**Rattus norvegicus Mst1 Hepatocyte growth factor-like protein**

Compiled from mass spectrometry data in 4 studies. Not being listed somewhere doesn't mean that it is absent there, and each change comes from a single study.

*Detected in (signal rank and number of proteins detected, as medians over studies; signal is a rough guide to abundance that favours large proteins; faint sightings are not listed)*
- urine — #620 of 1900 (1 study)
- bronchoalveolar lavage fluid — #610 of 1100 (1 study)
- liver — #3400 of 5900 (2 studies, 2800 to 3900)